**Glycine max C6TBG9, Adenosine kinase**

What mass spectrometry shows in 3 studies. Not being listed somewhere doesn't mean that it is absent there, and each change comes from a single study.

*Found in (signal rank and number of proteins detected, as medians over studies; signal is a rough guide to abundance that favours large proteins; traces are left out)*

- radicle: no. 470 of 3100 (1 study)
- root: no. 900 of 5500 (1 study)
- seed: no. 1500 of 3500 (1 study)